== Bos taurus STX7 Syntaxin-7 ==

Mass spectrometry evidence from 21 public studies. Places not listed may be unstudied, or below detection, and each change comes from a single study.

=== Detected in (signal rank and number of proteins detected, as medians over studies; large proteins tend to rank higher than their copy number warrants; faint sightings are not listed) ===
  soft palate epithelial cells (Bos taurus with Foot-and-mouth disease virus)  #390 of 2400 (1 study)
  kidney  #770 of 5200 (1 study)
  testis  #950 of 4400 (1 study)
  anterior pituitary  #920 of 3800 (1 study)
  embryo  #760 of 1700 (1 study)
  cerebral cortex  #640 of 1200 (1 study)
  peripheral blood lymphocytes  #820 of 1900 (1 study)
  milk somatic cells  #740 of 1500 (1 study)
  MDBK cells  #1100 of 3100 (1 study)
  MDBK cells (Bos taurus with Caprine alphaherpesvirus 1)  #1100 of 3100 (1 study)
  4-6 cell embryo  #820 of 1600 (1 study)
  cumulus cells  #970 of 2100 (1 study)
  blastocyst  #1000 of 2200 (2 studies, 640 to 1400)
  arcuate nucleus  #1500 of 4300 (1 study)
  submandibular gland  #1400 of 3100 (1 study)
  8-12 cell embryo  #1000 of 1600 (1 study)
  granulosa cells  #2000 of 4100 (1 study)
  rumen epithelium  #2000 of 3000 (1 study)

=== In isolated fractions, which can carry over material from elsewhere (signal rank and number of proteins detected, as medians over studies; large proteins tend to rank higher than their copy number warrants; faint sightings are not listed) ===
  rod outer segments, membranes  #200 of 2900 (1 study)
  heart, mitochondria  #600 of 3500 (1 study)

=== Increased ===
  conventional differentiation medium vs undifferentiated myoblasts in myoblast medium, in primary bovine myoblast lines derived from skeletal muscle and expanded in culture: 2.3x (n=2)

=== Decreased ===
  heat inactivation after EV depletion vs no heat inactivation, in small extracellular vesicles isolated by ultracentrifugation from foetal bovine serum: 2.7x (n=3)

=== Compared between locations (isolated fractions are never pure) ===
  outer cortex region 1 vs outer cortex region 2, in insoluble fraction of lens cortex fiber cells from bovine lenses: 3.4x higher (n=4)